CAR 14:2;OH

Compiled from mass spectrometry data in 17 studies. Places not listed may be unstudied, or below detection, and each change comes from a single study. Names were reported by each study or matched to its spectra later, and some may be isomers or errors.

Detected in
- blood plasma (Homo sapiens); 2 studies
- blood serum (Homo sapiens); 2 studies
- blood serum (Mus musculus); 2 studies
- liver (Mus musculus); 2 studies
- blood serum (Rattus norvegicus); 2 studies
- blood serum (Bos taurus); 1 study
- larva (Danio rerio); 1 study
- urine (Homo sapiens); 1 study
- induced pluripotent stem cells (Homo sapiens); 1 study
- pluripotent stem cells (Homo sapiens); 1 study
- definitive endoderm (Homo sapiens); 1 study
- anterior foregut endoderm (Homo sapiens); 1 study
- lung progenitor cells (Homo sapiens); 1 study
- liver (Macaca fascicularis); 1 study
- hepatic portal vein serum (Macaca fascicularis); 1 study
- feces (Mus musculus); 1 study
- blood serum (Oncorhynchus mykiss); 1 study
- blood plasma (Rattus norvegicus); 1 study
- heart (Rattus norvegicus); 1 study

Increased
- whole 7-day-old zebrafish larvae; ndufs2-/- vs wild type: 2.2× (n=3)

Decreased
- heart of adult male F344 rats; 8 weeks of endurance training vs sedentary control: 2× (n=5)